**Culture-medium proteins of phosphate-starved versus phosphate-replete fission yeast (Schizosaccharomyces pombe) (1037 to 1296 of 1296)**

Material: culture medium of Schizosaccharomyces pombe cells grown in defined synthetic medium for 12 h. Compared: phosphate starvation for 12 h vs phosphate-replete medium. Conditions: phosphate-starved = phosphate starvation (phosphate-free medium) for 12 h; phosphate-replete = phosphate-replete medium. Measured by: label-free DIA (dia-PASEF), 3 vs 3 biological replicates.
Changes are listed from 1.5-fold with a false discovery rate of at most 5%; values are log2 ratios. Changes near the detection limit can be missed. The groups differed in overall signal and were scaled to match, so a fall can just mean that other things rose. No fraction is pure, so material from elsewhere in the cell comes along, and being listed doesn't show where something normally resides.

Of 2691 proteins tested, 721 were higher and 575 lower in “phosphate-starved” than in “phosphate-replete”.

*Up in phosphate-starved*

| gene | description | log2 ratio | same direction in |
| --- | --- | --- | --- |
| pmo25 | Mo25-like protein | +1.1 | 3/3 |
| leu3 | 2-isopropylmalate synthase | +1.1 | 3/3 |
| SPBC106.03 | UPF0744 protein C106.03 | +1.1 | 3/3 |
| SPAC16E8.08 | Uncharacterized protein C16E8.08 | +1.1 | 3/3 |
| mtd1 | Methylenetetrahydrofolate dehydrogenase [NAD(+)] | +1.1 | 3/3 |
| SPBC1703.07 | Probable ATP-citrate synthase subunit 1 | +1.1 | 3/3 |
| SPCC18.17c | Uncharacterized protein C18.17c | +1.1 | 3/3 |
| otu1 | Putative ubiquitin thioesterase otu1 | +1.1 | 3/3 |
| twf1 | Twinfilin | +1.1 | 3/3 |
| hmt1 | Heavy metal tolerance protein | +1.1 | 3/3 |
| SPBC2A9.02 | Uncharacterized protein C2A9.02 | +1.1 | 3/3 |
| his4 | Imidazole glycerol phosphate synthase hisHF | +1.1 | 3/3 |
| SPCC830.10 | Inosine triphosphate pyrophosphatase | +1.1 | 3/3 |
| pdb1 | Pyruvate dehydrogenase E1 component subunit beta, mitochondrial | +1.1 | 3/3 |
| tyr1 | Probable prephenate dehydrogenase [NADP(+)] | +1.1 | 3/3 |
| alo1 | D-arabinono-1,4-lactone oxidase | +1.1 | 3/3 |
| sad1 | Spindle pole body-associated protein sad1 | +1.1 | 3/3 |
| ncs1 | Calcium-binding protein NCS-1 | +1.1 | 3/3 |
| SPBC1198.05 | Guanylate kinase | +1.1 | 3/3 |
| not1 | General negative regulator of transcription subunit 1 | +1.1 | 3/3 |
| SPAC22G7.11c | UPF0654 protein C22G7.11c | +1.1 | 3/3 |
| mnn9 | Mannan polymerase complex subunit mnn9 | +1.1 | 3/3 |
| fmn1 | Riboflavin kinase | +1.1 | 3/3 |
| ssa2 | Probable heat shock protein ssa2 | +1.1 | 3/3 |
| qtr2 | Queuine tRNA-ribosyltransferase accessory subunit 2 | +1.1 | 3/3 |
| emp24 | Endosomal protein P24B | +1.1 | 3/3 |
| arg1 | Probable acetylornithine aminotransferase, mitochondrial | +1.1 | 3/3 |
| los1 | Exportin-T | +1.0 | 3/3 |
| tom40 | Probable mitochondrial import receptor subunit tom40 | +1.0 | 3/3 |
| SPAP11E10.01 | Uncharacterized protein P11E10.01 | +1.0 | 3/3 |
| SPBC1198.06c | Putative mannan endo-1,6-alpha-mannosidase C1198.06c | +1.0 | 3/3 |
| SPBC215.10 | Uncharacterized hydrolase C215.10 | +1.0 | 3/3 |
| rot1 | Protein rot1 | +1.0 | 3/3 |
| acp1 | F-actin-capping protein subunit alpha | +1.0 | 3/3 |
| tup11 | Transcriptional repressor tup11 | +1.0 | 3/3 |
| SPCC1450.15 | PIGF/3-ketodihydrosphingosine reductase fusion protein | +1.0 | 3/3 |
| ryh1 | GTP-binding protein ryh1 | +1.0 | 3/3 |
| gdh1 | NADP-specific glutamate dehydrogenase | +1.0 | 3/3 |
| bun62 | UBP9-binding protein bun62 | +1.0 | 2/2 |
| SPBC1271.07c | Uncharacterized N-acetyltransferase C1271.07c | +1.0 | 3/3 |
| frs1 | Phenylalanine--tRNA ligase beta subunit | +1.0 | 3/3 |
| SPBPB21E7.04c | Probable catechol O-methyltransferase 2 | +1.0 | 3/3 |
| SPCC1450.10c | Cytosolic Fe-S cluster assembly factor NAR1 homolog | +1.0 | 3/3 |
| rvb1 | RuvB-like helicase 1 | +1.0 | 3/3 |
| lrs1 | Putative leucine--tRNA ligase, cytoplasmic | +1.0 | 3/3 |
| SPBC1198.07c | Putative mannan endo-1,6-alpha-mannosidase C1198.07c | +1.0 | 3/3 |
| cof1 | Cofilin | +1.0 | 3/3 |
| met9 | Methylenetetrahydrofolate reductase 1 | +1.0 | 3/3 |
| tdh1 | Glyceraldehyde-3-phosphate dehydrogenase 1 | +1.0 | 3/3 |
| sir1 | Sulfite reductase [NADPH] subunit beta | +1.0 | 3/3 |
| tpp1 | Trehalose-phosphatase | +1.0 | 3/3 |
| SPBC29B5.04c | Uncharacterized protein C29B5.04c | +1.0 | 3/3 |
| ypt1 | GTP-binding protein ypt1 | +1.0 | 3/3 |
| SPCC965.09 | Probable nitrilase C965.09 | +1.0 | 3/3 |
| gpm1 | Phosphoglycerate mutase | +1.0 | 3/3 |
| psu1 | Probable secreted beta-glucosidase PSU1 | +1.0 | 3/3 |
| SPCC569.07 | Aromatic amino acid aminotransferase C569.07 | +1.0 | 3/3 |
| trm82 | tRNA (guanine-N(7)-)-methyltransferase non-catalytic subunit trm82 | +1.0 | 3/3 |
| SPBC4.03c | Uncharacterized protein C4.03c | +1.0 | 3/3 |
| SPBC2A9.07c | PARP-type zinc finger-containing protein C2A9.07c | +1.0 | 3/3 |
| rrg1 | Protein-lysine N-methyltransferase rrg1 | +1.0 | 3/3 |
| rbk1 | Ribokinase | +1.0 | 3/3 |
| ubp12 | Probable ubiquitin carboxyl-terminal hydrolase 12 | +1.0 | 3/3 |
| SPBC19G7.02 | Putative aminodeoxychorismate lyase | +1.0 | 3/3 |
| SPAC19A8.14 | Probable peptidyl-tRNA hydrolase 2 | +1.0 | 3/3 |
| etr1 | Enoyl-[acyl-carrier-protein] reductase, mitochondrial | +1.0 | 3/3 |
| rmt3 | Ribosomal protein arginine N-methyltransferase rmt3 | +1.0 | 3/3 |
| gas1 | 1,3-beta-glucanosyltransferase gas1 | +1.0 | 3/3 |
| zwf1 | Glucose-6-phosphate 1-dehydrogenase | +1.0 | 3/3 |
| SPCPB1C11.03 | Uncharacterized transporter PB1C11.03 | +0.9 | 3/3 |
| atp18 | ATP synthase subunit J, mitochondrial | +0.9 | 3/3 |
| arc5 | Actin-related protein 2/3 complex subunit 5 | +0.9 | 3/3 |
| SPAC1F5.06 | Heat shock protein 70 homolog lhs1 | +0.9 | 3/3 |
| cyp3 | Peptidyl-prolyl cis-trans isomerase cyp3 | +0.9 | 3/3 |
| slm1 | Cytoskeletal signaling protein slm1 | +0.9 | 3/3 |
| amk2 | 5'-AMP-activated protein kinase subunit beta | +0.9 | 3/3 |
| lub1 | Ubiquitin homeostasis protein lub1 | +0.9 | 3/3 |
| pep12 | Syntaxin pep12 | +0.9 | 3/3 |
| myo52 | Myosin-52 | +0.9 | 2/2 |
| SPBC839.16 | C-1-tetrahydrofolate synthase, cytoplasmic | +0.9 | 3/3 |
| ufd1 | Ubiquitin fusion degradation protein 1 | +0.9 | 3/3 |
| lys2 | Homoaconitase, mitochondrial | +0.9 | 3/3 |
| SPAC513.02 | Probable phosphatase SPAC513.02 | +0.9 | 3/3 |
| rae1 | Poly(A)+ RNA export protein | +0.9 | 3/3 |
| SPAC15E1.10 | Silencing boundary-establishment protein FUB1-like protein | +0.9 | 3/3 |
| cct7 | Probable T-complex protein 1 subunit eta | +0.9 | 3/3 |
| arp9 | SWI/SNF and RSC complexes subunit arp9 | +0.9 | 3/3 |
| nrs1 | Probable asparagine--tRNA ligase, cytoplasmic | +0.9 | 3/3 |
| p23fy | Translationally-controlled tumor protein homolog | +0.9 | 3/3 |
| pcd1 | Putative cytidine deaminase | +0.9 | 3/3 |
| ura2 | Probable dihydroorotase | +0.9 | 3/3 |
| cwg2 | Geranylgeranyl transferase type-1 subunit beta | +0.9 | 3/3 |
| cct8 | Probable T-complex protein 1 subunit theta | +0.9 | 3/3 |
| bud23 | 18S rRNA (guanine-N(7))-methyltransferase bud23 | +0.9 | 3/3 |
| cys2 | Serine O-succinyltransferase | +0.9 | 3/3 |
| mug57 | FAS1 domain-containing protein mug57 | +0.9 | 3/3 |
| SPBC1773.17c | Putative 2-hydroxyacid dehydrogenase C1773.17c | +0.9 | 3/3 |
| SPBC31F10.16 | Uncharacterized protein C31F10.16 | +0.9 | 3/3 |
| rhb1 | GTP-binding protein rhb1 | +0.9 | 3/3 |
| SPAC922.07c | Putative aldehyde dehydrogenase-like protein C922.07c | +0.9 | 3/3 |
| SPAP8A3.03 | Uncharacterized zinc transporter P8A3.03 | +0.9 | 3/3 |
| ilv5 | Probable ketol-acid reductoisomerase, mitochondrial | +0.9 | 3/3 |
| asp1 | Inositol hexakisphosphate and diphosphoinositol-pentakisphosphate kinase | +0.9 | 3/3 |
| cit1 | Probable citrate synthase, mitochondrial | +0.9 | 3/3 |
| irs1 | Isoleucine--tRNA ligase, cytoplasmic | +0.9 | 3/3 |
| xdj1 | DnaJ protein homolog xdj1 | +0.9 | 3/3 |
| erm1 | Putative endoplasmic reticulum metallopeptidase 1 | +0.9 | 3/3 |
| snu13 | 13 kDa ribonucleoprotein-associated protein | +0.9 | 3/3 |
| trm4b | Multisite-specific tRNA:(cytosine-C(5))-methyltransferase trm4b | +0.9 | 3/3 |
| SPBC13G1.02 | Probable mannose-1-phosphate guanyltransferase | +0.9 | 3/3 |
| ayr1 | NADPH-dependent 1-acyldihydroxyacetone phosphate reductase | +0.9 | 3/3 |
| ptc3 | Protein phosphatase 2C homolog 3 | +0.8 | 3/3 |
| cdc31 | Cell division control protein 31 | +0.8 | 3/3 |
| hnt1 | Adenosine 5'-monophosphoramidase hnt1 | +0.8 | 3/3 |
| SPBC1604.03c | Uncharacterized protein C1604.03c | +0.8 | 3/3 |
| SPBC800.12c | Uncharacterized ubiquitin-like protein C800.12c | +0.8 | 3/3 |
| ecm14 | Inactive metallocarboxypeptidase ecm14 | +0.8 | 3/3 |
| SPAC1071.05 | Histidine protein methyltransferase 1 | +0.8 | 3/3 |
| rpn1 | 26S proteasome regulatory subunit rpn1 | +0.8 | 3/3 |
| SPAC1420.01c | Uncharacterized protein C1420.01c | +0.8 | 3/3 |
| inh1 | Putative ATPase inhibitor, mitochondrial | +0.8 | 3/3 |
| SPCC777.06c | Putative hydrolase C777.06c | +0.8 | 3/3 |
| SPBC1677.03c | Threonine dehydratase, mitochondrial | +0.8 | 3/3 |
| nmt1 | Glycylpeptide N-tetradecanoyltransferase | +0.8 | 3/3 |
| eno102 | Enolase 1-2 | +0.8 | 3/3 |
| erv2 | FAD-linked sulfhydryl oxidase erv2 | +0.8 | 3/3 |
| rng2 | Ras GTPase-activating-like protein rng2 | +0.8 | 3/3 |
| SPAC1093.02 | Probable pyridoxamine 5'-phosphate oxidase | +0.8 | 3/3 |
| gtb1 | Glucosidase 2 subunit beta | +0.8 | 3/3 |
| SPAC31G5.05c | Ribulose-phosphate 3-epimerase | +0.8 | 3/3 |
| pyk1 | Pyruvate kinase | +0.8 | 3/3 |
| SPAC15A10.07 | Uncharacterized protein C15A10.07 | +0.8 | 3/3 |
| sum1 | Eukaryotic translation initiation factor 3 subunit I | +0.8 | 3/3 |
| rps20 | Small ribosomal subunit protein uS10 | +0.8 | 3/3 |
| frs2 | Phenylalanine--tRNA ligase alpha subunit | +0.8 | 3/3 |
| sua1 | Sulfate adenylyltransferase | +0.8 | 3/3 |
| rib2 | Diaminohydroxyphosphoribosylamino-pyrimidine deaminase | +0.8 | 3/3 |
| SPBC119.09c | Uncharacterized protein C119.09c | +0.8 | 3/3 |
| meu10 | Meiotic expression up-regulated protein 10 | +0.8 | 3/3 |
| asl1 | Alkali-sensitive linkage protein 1 | +0.8 | 3/3 |
| SPCC191.02c | Probable acetyl-coenzyme A synthetase | +0.8 | 3/3 |
| SPBPJ4664.04 | Putative coatomer subunit alpha | +0.7 | 3/3 |
| sdh1 | Probable succinate dehydrogenase [ubiquinone] flavoprotein subunit, mitochondrial | +0.7 | 3/3 |
| uge1 | UDP-glucose 4-epimerase uge1 | +0.7 | 3/3 |
| glt1 | Glutamate synthase [NADH] | +0.7 | 3/3 |
| SPBC23E6.01c | Uncharacterized RNA-binding protein C23E6.01c | +0.7 | 3/3 |
| sup45 | Eukaryotic peptide chain release factor subunit 1 | +0.7 | 3/3 |
| rpn3 | Probable 26S proteasome regulatory subunit rpn3 | +0.7 | 3/3 |
| lsm5 | LSM complex subunit lsm5 | +0.7 | 3/3 |
| vtc4 | Vacuolar transporter chaperone complex subunit 4 | +0.7 | 3/3 |
| sfp47 | Ubp4-interactor sfp47 | +0.7 | 3/3 |
| SPAC2F3.11 | Putative exopolyphosphatase | +0.7 | 3/3 |
| rrt2 | Diphthine methyltransferase | +0.7 | 3/3 |
| plb3 | Probable lysophospholipase 3 | +0.7 | 3/3 |
| adh4 | Alcohol dehydrogenase 4 | +0.7 | 3/3 |
| SPBC23E6.06c | 3,4-dihydroxy-2-butanone 4-phosphate synthase | +0.7 | 3/3 |
| SPBC1271.04c | Probable deoxyhypusine synthase | +0.7 | 3/3 |
| SPBC1289.13c | Uncharacterized alpha-1,2-galactosyltransferase C1289.13c | +0.7 | 3/3 |
| rcl1 | rRNA processing protein rcl1 | +0.7 | 3/3 |
| trp2 | Tryptophan synthase | +0.7 | 3/3 |
| SPBC17G9.06c | Putative lysine N-acyltransferase C17G9.06c | +0.7 | 3/3 |
| gpt1 | UDP-glucose:glycoprotein glucosyltransferase | +0.7 | 3/3 |
| rlc1 | Myosin regulatory light chain 1 | +0.7 | 3/3 |
| aru1 | Arginase | +0.7 | 3/3 |
| tef3 | Elongation factor 3 | +0.7 | 3/3 |
| cdc12 | Cell division control protein 12 | +0.7 | 3/3 |
| pfl8 | Putative cell agglutination protein pfl8 | +0.7 | 3/3 |
| ufd2 | Ubiquitin conjugation factor E4 | +0.7 | 3/3 |
| SPBC18E5.01 | Uncharacterized protein C18E5.01 | +0.7 | 3/3 |
| SPAC869.02c | Flavohemoprotein | +0.7 | 3/3 |
| sec31 | Protein transport protein sec31 | +0.7 | 3/3 |
| nxt1 | NTF2-related export protein 1 | +0.7 | 3/3 |
| eif3f | Eukaryotic translation initiation factor 3 subunit F | +0.7 | 3/3 |
| vas2 | Valine--tRNA ligase | +0.7 | 3/3 |
| SPAC4A8.02c | UPF0047 protein C4A8.02c | +0.7 | 3/3 |
| cam2 | Myosin 1 light chain cam2 | +0.7 | 3/3 |
| hsp60 | Heat shock protein 60, mitochondrial | +0.7 | 3/3 |
| cki1 | Casein kinase I homolog 1 | +0.7 | 3/3 |
| pmp20 | Peroxisomal membrane associated protein 20 | +0.7 | 3/3 |
| cdc4 | Myosin regulatory light chain cdc4 | +0.7 | 3/3 |
| aah3 | Alpha-amylase 3 | +0.7 | 3/3 |
| sec18 | Vesicular-fusion protein sec18 | +0.7 | 3/3 |
| anp1 | Mannan polymerase II complex anp1 subunit | +0.7 | 3/3 |
| smg1 | Small nuclear ribonucleoprotein G | +0.7 | 3/3 |
| lys4 | Homocitrate synthase, mitochondrial | +0.7 | 3/3 |
| rpn11 | 26S proteasome regulatory subunit rpn11 | +0.7 | 3/3 |
| lsd90 | Protein lsd90 | +0.7 | 3/3 |
| nrf1 | Vacuolar transporter chaperone complex subunit 1 | +0.7 | 3/3 |
| exo2 | 5'-3' exoribonuclease 1 | +0.6 | 3/3 |
| grs1 | Putative glycine--tRNA ligase | +0.6 | 3/3 |
| SPBC21B10.07 | Probable glycosidase C21B10.07 | +0.6 | 3/3 |
| SPBC354.04 | Uncharacterized protein C354.04 | +0.6 | 3/3 |
| xpo1 | Exportin-1 | +0.6 | 3/3 |
| lys3 | Saccharopine dehydrogenase [NAD(+), L-lysine-forming] | +0.6 | 3/3 |
| mrs1 | Probable arginine--tRNA ligase, cytoplasmic | +0.6 | 3/3 |
| rga7 | Probable Rho-GTPase-activating protein 7 | +0.6 | 3/3 |
| pgr1 | Glutathione reductase | +0.6 | 3/3 |
| mug108 | Meiotically up-regulated gene 108 protein | +0.6 | 3/3 |
| ppk3 | Protein kinase domain-containing protein ppk3 | +0.6 | 3/3 |
| tfg3 | Transcription initiation factor TFIID subunit 14 | +0.6 | 3/3 |
| SPBC19F5.03 | Uncharacterized protein C19F5.03 | +0.6 | 3/3 |
| tcd1 | tRNA threonylcarbamoyladenosine dehydratase | +0.6 | 3/3 |
| aif1 | Apoptosis-inducing factor 1 | +0.6 | 3/3 |
| fyu1 | Probable UTP--glucose-1-phosphate uridylyltransferase | +0.6 | 3/3 |
| gpd2 | Glycerol-3-phosphate dehydrogenase [NAD(+)] 2 | +0.6 | 3/3 |
| SPAC105.02c | Ankyrin repeat-containing protein C105.02c | +0.6 | 3/3 |
| atp4 | ATP synthase subunit 4, mitochondrial | +0.6 | 3/3 |
| dis2 | Serine/threonine-protein phosphatase PP1-1 | +0.6 | 3/3 |
| hem13 | Probable oxygen-dependent coproporphyrinogen-III oxidase | +0.6 | 3/3 |
| fas2 | Fatty acid synthase subunit alpha | +0.6 | 3/3 |
| SPBC8E4.03 | Putative agmatinase 2 | +0.6 | 3/3 |

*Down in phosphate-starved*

| gene name | protein name | log2 ratio | same direction in |
| --- | --- | --- | --- |
| SPBP8B7.15c | Uncharacterized RING finger protein P8B7.15c | -0.6 | 3/3 |
| fep1 | Iron-sensing transcriptional repressor | -0.6 | 3/3 |
| mri1 | Methylthioribose-1-phosphate isomerase | -0.6 | 3/3 |
| fft2 | ATP-dependent helicase fft2 | -0.6 | 3/3 |
| rpl1701 | Large ribosomal subunit protein uL22A | -0.6 | 3/3 |
| apl4 | AP-1 complex subunit gamma-1 | -0.6 | 3/3 |
| bag102 | BAG family molecular chaperone regulator 1B | -0.6 | 3/3 |
| doa10 | ERAD-associated E3 ubiquitin-protein ligase doa10 | -0.6 | 3/3 |
| SPBC2D10.11c | Putative nucleosome assembly protein C2D10.11C | -0.6 | 3/3 |
| vti1 | Vesicle transport v-SNARE protein vti1 | -0.6 | 3/3 |
| dnt1 | Nucleolar protein dnt1 | -0.6 | 3/3 |
| scs22 | Vesicle-associated membrane protein-associated protein scs22 | -0.6 | 3/3 |
| dbp3 | ATP-dependent RNA helicase dbp3 | -0.6 | 3/3 |
| SPCC1223.01 | E3 ubiquitin-protein ligase hel2 | -0.6 | 3/3 |
| scs2 | Vesicle-associated membrane protein-associated protein scs2 | -0.6 | 3/3 |
| SPCC1672.11c | Probable cation-transporting ATPase C1672.11c | -0.6 | 3/3 |
| pdc2 | Deadenylation-dependent mRNA-decapping factor pdc2 | -0.6 | 3/3 |
| SPAC22G7.10 | Pre-mRNA polyadenylation factor fip1 | -0.6 | 3/3 |
| top1 | DNA topoisomerase 1 | -0.6 | 3/3 |
| ctf1 | Cleavage and termination factor 1 | -0.6 | 3/3 |
| gsk3 | Protein kinase gsk3 | -0.6 | 3/3 |
| hem1 | 5-aminolevulinate synthase, mitochondrial | -0.6 | 3/3 |
| mlo1 | Protein mlo1 | -0.6 | 3/3 |
| wis4 | MAP kinase kinase kinase wis4 | -0.6 | 3/3 |
| SPAC19G12.04 | Ureidoglycolate lyase | -0.6 | 3/3 |
| SPBC1604.12 | Uncharacterized protein C1604.12 | -0.6 | 3/3 |
| SPAC4C5.01 | Uncharacterized protein C4C5.01 | -0.6 | 3/3 |
| sec71 | ADP-ribosylation factor guanine nucleotide-exchange factor sec71 | -0.6 | 3/3 |
| clc1 | Clathrin light chain | -0.6 | 3/3 |
| tim44 | Mitochondrial import inner membrane translocase subunit tim44 | -0.6 | 3/3 |
| ppk26 | PAN2-PAN3 deadenylation complex subunit pan3 | -0.6 | 3/3 |
| SPBP35G2.14 | Pumilio domain-containing protein P35G2.14 | -0.6 | 3/3 |
| xks1 | Xylulose kinase | -0.6 | 3/3 |
| fkbp39 | FK506-binding protein 39 kDa | -0.6 | 3/3 |
| lcb2 | Serine palmitoyltransferase 2 | -0.6 | 3/3 |
| fft3 | ATP-dependent helicase fft3 | -0.6 | 3/3 |
| rpl1602 | Large ribosomal subunit protein uL13A | -0.6 | 3/3 |
| SPAPJ696.02 | SH3 domain-containing protein PJ696.02 | -0.6 | 3/3 |
| has1 | ATP-dependent RNA helicase has1 | -0.6 | 3/3 |
| SPCC162.01c | U4/U6.U5 tri-snRNP-associated protein 3-like protein C162.01c | -0.6 | 3/3 |
| mac1 | Membrane-anchored protein 1 | -0.6 | 3/3 |
| ade4 | Amidophosphoribosyltransferase | -0.6 | 3/3 |
| sgt2 | Small glutamine-rich tetratricopeptide repeat-containing protein 2 | -0.6 | 3/3 |
| gpa2 | Guanine nucleotide-binding protein alpha-2 subunit | -0.6 | 3/3 |
| tam9 | Large ribosomal subunit protein bL31m | -0.6 | 3/3 |
| pob1 | Protein pob1 | -0.6 | 3/3 |
| rpp201 | Large ribosomal subunit protein P2A | -0.6 | 3/3 |
| srp54 | Signal recognition particle subunit SRP54 | -0.6 | 3/3 |
| esf1 | Pre-rRNA-processing protein esf1 | -0.6 | 3/3 |